Human plasma metabolites on exclusive enteral nutrition: day 15 after antibiotics and bowel purge versus baseline

Healthy adults living in an inpatient research unit were switched from their usual diet to exclusive enteral nutrition with a fibre-free liquid formula (Modulen). On days 6 to 8 they took oral vancomycin and neomycin to deplete the gut microbiota, and on day 7 they drank a polyethylene glycol bowel purge. Plasma from day 15, a week into recovery, is compared with plasma taken at baseline, before the formula started.

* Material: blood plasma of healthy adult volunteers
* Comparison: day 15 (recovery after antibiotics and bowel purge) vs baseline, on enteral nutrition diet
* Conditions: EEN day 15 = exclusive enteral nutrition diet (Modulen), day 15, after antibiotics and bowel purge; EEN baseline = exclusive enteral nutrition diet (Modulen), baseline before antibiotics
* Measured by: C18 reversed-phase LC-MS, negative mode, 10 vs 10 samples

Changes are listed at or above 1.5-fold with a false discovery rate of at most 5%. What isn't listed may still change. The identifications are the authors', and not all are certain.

Of 66 compounds compared, 3 were higher and 5 lower in “EEN day 15” than in “EEN baseline”.

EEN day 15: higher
* Phytanic acid | 3.8-fold, 10/10 agree, q=3e-05
* Capric acid | 3.1-fold, 10/10 agree, q=2e-05
* Sebacic acid | 1.7-fold, 10/10 agree, q=0.0006

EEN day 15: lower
* Deoxycholic acid | 260-fold, 10/10 agree, q=5e-13
* Glycodeoxycholic acid | 81-fold, 10/10 agree, q=2e-06
* Taurodeoxycholic acid | 33-fold, 10/10 agree, q=0.0003
* Theophylline | 4.7-fold, 10/10 agree, q=9e-05
* Eicosanedioic acid | 2.1-fold, 10/10 agree, q=0.01

The largest drops are deoxycholic acid and its glycine and taurine conjugates. Deoxycholic acid is a secondary bile acid made only by gut bacteria from cholic acid, so its loss points to a microbiota that had not recovered on a fibre-free diet. The comparison spans both the switch to formula and the antibiotic course, so some rises, such as phytanic acid (a dairy and ruminant-fat marker) and the medium-chain capric acid, probably come from the formula itself.